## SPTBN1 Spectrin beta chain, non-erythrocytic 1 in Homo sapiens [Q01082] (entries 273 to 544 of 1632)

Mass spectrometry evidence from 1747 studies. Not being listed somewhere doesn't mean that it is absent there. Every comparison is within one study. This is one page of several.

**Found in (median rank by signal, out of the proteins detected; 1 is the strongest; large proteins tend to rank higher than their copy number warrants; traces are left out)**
HPAF-II cells | #80 of 2700 (3 studies, 68 to 96)
nasal epithelium ALI culture (Homo sapiens with Severe acute respiratory syndrome coronavirus 2) | #100 of 4300 (1 study)
CD34+ hematopoietic stem/progenitor cells | #130 of 7000 (1 study)
T-ALL cells | #110 of 4800 (2 studies, 26 to 190)
SK-N-BE(2) cells (Homo sapiens with Human alphaherpesvirus 3) | #120 of 5600 (1 study)
myoblasts (Homo sapiens with Zika virus) | #91 of 3300 (1 study)
U1 cells (Homo sapiens with Human immunodeficiency virus 1) | #130 of 6400 (1 study)
cancer-associated fibroblasts | #130 of 6700 (2 studies, 50 to 210)
epithelium overlying fibroblastic foci | #81 of 2500 (1 study)
nasal mucosa | #80 of 2400 (2 studies, 26 to 130)
DLD-1 cells | #100 of 3800 (9 studies, middle half 54 to 310)
OMM2.3 cells | #93 of 3300 (1 study)
CFPAC-1 cells | #76 of 2200 (2 studies, 65 to 87)
HPAC cells | #80 of 2400 (3 studies, 71 to 140)
LM3 cells | #120 of 5300 (1 study)
Kasumi-1 cells | #110 of 4500 (3 studies, 41 to 720)
MKN45 cells | #81 of 2400 (1 study)
pancreatic tumor | #120 of 5100 (4 studies, 49 to 190)
HSB-2 cells | #95 of 3300 (1 study)
dental pulp stem cells | #110 of 4400 (1 study)
HPNE cells | #120 of 4900 (1 study)
RH36 cells | #110 of 4300 (1 study)
meninges | #89 of 2800 (2 studies, 21 to 160)
metastatic pancreatic ductal adenocarcinoma tumor | #140 of 7000 (1 study)
iPSC-derived podocytes | #100 of 3400 (1 study)
regulatory T cells | #96 of 3100 (1 study)
subcutaneous adipose tissue | #96 of 3100 (4 studies, 40 to 160)
HFF-1 cells (Homo sapiens with Human betaherpesvirus 5) | #120 of 5100 (1 study)
Calu-3 cells | #150 of 7400 (2 studies, 20 to 280)
UM-UC-3 cells | #110 of 4100 (2 studies, 46 to 180)
fibroblasts | #130 of 5700 (6 studies, 28 to 290)
spinal cord | #51 of 820 (1 study)
adrenal medulla | #88 of 2400 (1 study)
BPH1 cells | #71 of 1600 (1 study)
paraganglioma | #100 of 3500 (1 study)
lens | #53 of 880 (2 studies, 52 to 54)
cerebellar cortex | #60 of 1100 (2 studies, 20 to 100)
temporal artery | #120 of 4200 (1 study)
CA1 region of hippocampus | #130 of 5300 (1 study)
middle temporal gyrus | #100 of 3200 (1 study)
ALL-SIL cells | #100 of 3300 (1 study)
NCI-H1650 cells | #100 of 3300 (1 study)
MKN cells | #86 of 2200 (1 study)
bone marrow mesenchymal stromal cells | #130 of 4800 (2 studies, 58 to 200)
dentate gyrus | #130 of 4900 (1 study)
glioblastoma | #110 of 3400 (8 studies, middle half 56 to 220)
Huh7 xenograft tumor (Homo sapiens with Mus musculus) | #120 of 4400 (1 study)
brain | #120 of 4300 (6 studies, 12 to 160)
H4 neuroglioma cells | #110 of 3500 (1 study)
ileal surface epithelium | #61 of 1100 (1 study)
A1847 cells | #120 of 4400 (1 study)
BT-549 cells | #150 of 5900 (4 studies, 50 to 1100)
foreskin fibroblasts | #100 of 3000 (3 studies, 38 to 530)
lung microvascular endothelial cells | #130 of 4600 (1 study)
temporal lobe | #120 of 3800 (1 study)
perirhinal cortex | #130 of 4900 (1 study)
WM-266-4 cells | #95 of 2500 (1 study)
Caki-2 cells | #88 of 2100 (2 studies, 69 to 110)
ACH-3P cells | #99 of 2600 (1 study)
trophectoderm stem cells | #110 of 3000 (1 study)
uterosacral ligament | #58 of 870 (1 study)
HSMM-C3 cells | #130 of 4100 (1 study)
colon | #130 of 4300 (9 studies, middle half 78 to 260)
tumor pericytes | #150 of 5600 (1 study)
lung alveoli | #82 of 1700 (1 study)
U251 cells | #150 of 5400 (3 studies, 84 to 630)
NCI-H838 cells | #110 of 3100 (1 study)
breast | #91 of 2000 (6 studies, 56 to 590)
sensorimotor cortex | #120 of 3200 (1 study)
astrocytes | #130 of 4000 (3 studies, 41 to 400)
dermal microvascular endothelial cells | #170 of 6700 (2 studies, 13 to 320)
cultured cancer cells | #190 of 8300 (1 study)
sural nerve | #62 of 920 (1 study)
thymus | #110 of 3100 (1 study)
subplate | #59 of 830 (1 study)
ovarian tumor | #180 of 7300 (3 studies, 93 to 700)
entorhinal cortex | #140 of 4800 (1 study)
3D intestinal model (Homo sapiens with Entamoeba histolytica) | #73 of 1200 (1 study)
PL-21 cells | #160 of 5700 (1 study)
induced regulatory T cells | #120 of 3500 (1 study)
lung | #120 of 3100 (11 studies, middle half 82 to 170)
KM12 cells | #160 of 5500 (2 studies, 16 to 300)
medulloblastoma tumor | #190 of 8300 (1 study)
mammary gland | #65 of 950 (1 study)
MDA-MB-435 cells | #95 of 2000 (1 study)
MOLT-16 cells | #120 of 3400 (1 study)
ARPE-19 cells | #170 of 6600 (2 studies, 21 to 330)
LS174T cells | #150 of 4700 (2 studies, 37 to 260)
bronchial epithelial cells | #130 of 3600 (2 studies, 65 to 200)
aortic smooth muscle cells | #160 of 5300 (1 study)
cerebellar white matter | #66 of 890 (1 study)
WPMY-1 cells | #120 of 3100 (1 study)
cytotrophoblast progenitor cells | #120 of 2900 (1 study)
patient-derived tumoroids | #180 of 6600 (1 study)
retina | #140 of 4100 (2 studies, 26 to 260)
SKM-1 cells | #170 of 6000 (1 study)
Caco-2 cells | #150 of 4500 (7 studies, 29 to 230)
skeletal muscle myotubes | #130 of 3400 (2 studies, 8 to 260)
PL45 cells | #110 of 2500 (1 study)
ascending colon | #110 of 2300 (1 study)
SUIT-2 cells | #110 of 2300 (2 studies, 87 to 130)
PSN1 cells | #220 of 8900 (1 study)
high-grade glioma | #130 of 3500 (2 studies, 130 to 140)
786-O cells | #92 of 1600 (3 studies, 15 to 200)
lymph | #37 of 250 (1 study)
U-87 MG cells | #170 of 5200 (4 studies, 69 to 860)
cultured adipocytes | #180 of 6000 (1 study)
neutrophils | #120 of 2900 (5 studies, 16 to 530)
hepatocytes | #140 of 3500 (7 studies, 83 to 630)
muscle-tendon tissue | #130 of 3000 (1 study)
organotypic epidermis | #190 of 6700 (1 study)
occipital cortex | #140 of 3800 (1 study)
HFE cells | #96 of 1700 (1 study)
triple-negative breast cancer cells | #110 of 2300 (1 study)
placental villi | #130 of 3200 (1 study)
SW1463 cells | #220 of 8600 (1 study)
RPE1 cells | #130 of 3000 (6 studies, 37 to 400)
A549-ACE2 cells (Homo sapiens with Severe acute respiratory syndrome coronavirus 2) | #180 of 5700 (3 studies, 28 to 280)
pancreatic cancer cells | #190 of 6300 (3 studies, 140 to 1400)
placental villi (Homo sapiens with Zika virus) | #140 of 3200 (1 study)
pancreas | #140 of 3600 (6 studies, 130 to 370)
myoblasts | #120 of 2700 (2 studies, 96 to 150)
pancreatic stroma | #110 of 2000 (1 study)
293T cells | #180 of 5400 (2 studies, 73 to 290)
brain parenchyma | #59 of 570 (1 study)
colon organoids | #140 of 3300 (3 studies, 34 to 300)
iPSC-derived cardiomyocytes | #170 of 4600 (8 studies, middle half 40 to 210)
A549-ACE2 cells | #190 of 5700 (3 studies, 18 to 290)
trigeminal ganglion | #120 of 2300 (1 study)
amygdala | #100 of 1700 (1 study)
parietal cortex | #150 of 3700 (1 study)
HPDE cells | #130 of 2500 (1 study)
mammary xenograft tumor (Homo sapiens with Mus musculus) | #230 of 8100 (1 study)
thyroid | #110 of 1900 (3 studies, 63 to 380)
SUM159PT cells | #190 of 5600 (6 studies, 45 to 990)
heart left ventricle | #140 of 3100 (5 studies, 66 to 320)
UT-7 cells | #200 of 5900 (1 study)
SET-2 cells | #200 of 5900 (1 study)
Ewing sarcoma cells | #220 of 7300 (1 study)
CD34+ bone marrow cells | #170 of 4100 (1 study)
colorectal cancer organoids | #180 of 4600 (4 studies, 10 to 210)
colon submucosa/wall | #140 of 3000 (1 study)
bone marrow stromal cells | #140 of 2800 (2 studies, 110 to 170)
3D intestinal model | #87 of 1100 (1 study)
OECM-1 cells | #220 of 6700 (1 study)
left atrium | #190 of 5300 (1 study)
adrenal gland | #210 of 6300 (3 studies, 180 to 280)
colorectal tumor | #170 of 4000 (5 studies, 77 to 620)
KARPAS-45 cells | #160 of 3400 (1 study)
C1R cells | #130 of 2200 (1 study)
KGN cells | #170 of 4100 (3 studies, 61 to 290)
BJ-5ta cells | #220 of 6400 (1 study)
MKL-1 cells (Homo sapiens with Merkel cell polyomavirus) | #170 of 3900 (1 study)
vestibular schwannoma | #63 of 530 (1 study)
kidney | #140 of 2700 (10 studies, middle half 73 to 450)
medulla oblongata | #150 of 2900 (1 study)
Capan-2 cells | #140 of 2400 (3 studies, 60 to 240)
chronic lymphocytic leukemia cells | #170 of 3800 (3 studies, 130 to 440)
thoracic aorta | #230 of 6800 (1 study)
SiHa cells (Homo sapiens with Human papillomavirus type 16) | #180 of 3900 (1 study)
infrarenal aorta | #140 of 2300 (1 study)
Burkitt lymphoma tumor | #200 of 4900 (1 study)
endothelial cells | #150 of 2700 (2 studies, 12 to 280)
melanoma | #240 of 7300 (3 studies, 91 to 630)
MRC-5 cells | #170 of 3500 (3 studies, 40 to 270)
induced pluripotent stem cells | #240 of 7000 (20 studies, middle half 79 to 490)
cultured breast cell line | #240 of 6900 (1 study)
acute myeloid leukemia cells | #190 of 4300 (1 study)
RKO cells | #200 of 4700 (8 studies, middle half 180 to 230)
epiretinal membrane | #99 of 1200 (1 study)
LNCaP-abl cells | #130 of 1900 (1 study)
Mono-Mac-6 cells | #230 of 6000 (1 study)
SCC61 cells | #170 of 3300 (1 study)
air-liquid interface bronchial epithelial cultures (Homo sapiens with Rhinovirus C) | #130 of 1900 (1 study)
HepG2 cells | #230 of 5800 (21 studies, middle half 48 to 360)
skin-derived mast cells | #190 of 4100 (1 study)
coronary artery | #88 of 880 (1 study)
brain capillary | #59 of 390 (1 study)
ME-1 cells | #230 of 5800 (1 study)
peripheral blood AML blasts | #220 of 5500 (1 study)
left ventricle | #220 of 5000 (5 studies, 92 to 570)
BeWo b30 cells | #190 of 4000 (1 study)
MelJuSo cells | #220 of 5000 (2 studies, 120 to 320)
PeTa cells | #190 of 3700 (1 study)
SW480 cells | #250 of 6500 (9 studies, middle half 120 to 590)
colon goblet cells | #260 of 6800 (1 study)
pancreatic islets | #210 of 4700 (3 studies, 40 to 760)
PLB-985 cells | #240 of 5900 (1 study)
fibroblastic foci | #140 of 2000 (2 studies, 96 to 180)
2102Ep cells | #180 of 3200 (1 study)
SQ20B cells | #180 of 3200 (1 study)
skin | #160 of 2400 (14 studies, middle half 91 to 410)
mature scar | #120 of 1400 (1 study)
MM6 cells | #250 of 5900 (1 study)
hESC-derived organoids | #270 of 7200 (1 study)
brainstem organoids | #180 of 3000 (1 study)
KG-1 cells | #250 of 6000 (1 study)
pancreatic tumor stroma | #150 of 1900 (1 study)
iPSC-derived astrocytes | #280 of 6800 (4 studies, 24 to 390)
iPSC-derived midbrain progenitor cells | #280 of 6700 (1 study)
transplanted colon organoids | #230 of 4700 (1 study)
THP-1 macrophages (Homo sapiens with Vaccinia virus) | #290 of 7200 (1 study)
striatum | #99 of 840 (1 study)
peripheral blood leukocytes | #220 of 4100 (1 study)
A375 cells | #260 of 5500 (15 studies, middle half 120 to 630)
skin fibroblasts | #220 of 4100 (9 studies, middle half 110 to 420)
HFF cells infected with parasites (Toxoplasma gondii with Homo sapiens) | #220 of 4000 (1 study)
peripheral blood leukemia cells | #270 of 5600 (3 studies, 250 to 300)
HCT116 cells | #260 of 5100 (34 studies, middle half 180 to 640)
VCaP cells | #290 of 6300 (2 studies, 140 to 440)
OCI-AML5 cells | #280 of 5900 (1 study)
bone marrow plasma cells | #260 of 4900 (2 studies, 55 to 460)
CD4+ T cells | #260 of 5200 (4 studies, 65 to 520)
SW620 cells | #260 of 5000 (6 studies, 99 to 800)
A549-ACE2 cells (Homo sapiens with Severe acute respiratory syndrome-related coronavirus) | #280 of 5700 (1 study)
medial ganglionic eminence | #100 of 760 (1 study)
RMG-1 cells | #180 of 2500 (1 study)
intestinal organoid monolayers (Homo sapiens with microbial community) | #290 of 6300 (1 study)
U937 cells | #270 of 5400 (6 studies, 100 to 1700)
dorsal subventricular zone | #100 of 770 (1 study)
Huh1 cells | #280 of 5900 (2 studies, 42 to 530)
Jurkat cells | #280 of 5600 (19 studies, middle half 71 to 400)
kidney cortex | #210 of 3100 (3 studies, 9 to 380)
pheochromocytoma cells | #230 of 3600 (1 study)
B-ALL cells | #160 of 1800 (1 study)
iPSC-derived neurons | #320 of 6800 (6 studies, 63 to 870)
CHP-212 cells | #170 of 1900 (1 study)
blood platelets | #200 of 2600 (4 studies, 36 to 510)
breast tumor | #230 of 3700 (8 studies, middle half 93 to 590)
occipital artery | #250 of 4200 (1 study)
lateral ganglionic eminence | #110 of 770 (1 study)
SH-SY5Y cells | #330 of 7100 (16 studies, middle half 80 to 460)
terminal ileum | #150 of 1500 (1 study)
AGS cells | #290 of 5300 (3 studies, 200 to 290)
dental pulp | #120 of 870 (1 study)
hepatocyte spheroids | #230 of 3200 (3 studies, 120 to 520)
amnion | #180 of 2100 (1 study)
H9 embryonic stem cells | #270 of 4600 (1 study)
cerebral arteries | #83 of 430 (1 study)
colorectal adenoma | #290 of 5200 (2 studies, 240 to 340)
OE33 cells | #270 of 4600 (2 studies, 220 to 320)
gastric tumor tissue | #160 of 1500 (1 study)
proximal colon | #160 of 1600 (1 study)
granulosa cells | #260 of 4000 (4 studies, 58 to 430)
WaGa cells (Homo sapiens with Merkel cell polyomavirus) | #260 of 4200 (1 study)
LN-229 cells | #180 of 2000 (2 studies)
ChiPS4 cells | #250 of 3900 (1 study)
distal colon | #160 of 1600 (1 study)
cortical neurons | #190 of 2200 (1 study)
myotubes | #210 of 2500 (3 studies, 140 to 430)
neural retina | #120 of 810 (1 study)
3D bone model | #240 of 3300 (1 study)
induced neurons | #320 of 5900 (5 studies, 43 to 400)
pancreatic β-like cell spheroids | #210 of 2400 (1 study)
blood neutrophils | #250 of 3500 (10 studies, middle half 150 to 390)
breast lobules | #130 of 900 (1 study)
MO3.13 cells | #180 of 1700 (4 studies, 81 to 520)
Caki-1 cells | #200 of 2200 (3 studies, 120 to 380)
interventricular septum | #320 of 5400 (1 study)
skull bone marrow | #290 of 4300 (1 study)
endothelial colony forming cells | #400 of 8300 (1 study)
platelets | #250 of 3100 (7 studies, 140 to 760)
JSQ-3 cells | #260 of 3300 (1 study)
KM12SM cells | #370 of 6700 (1 study)
glioma stem cells | #380 of 7000 (3 studies, 360 to 490)
SCC13 cells | #300 of 4400 (1 study)
H4 cells | #320 of 5100 (1 study)
A431/CCKBR cells | #270 of 3500 (1 study)
HEL92.1.7 cells | #350 of 5800 (1 study)
pancreatic cancer cell lines | #270 of 3500 (1 study)
trophectoderm-like cells | #430 of 8600 (1 study)
NB1 cells | #420 of 8300 (2 studies, 12 to 830)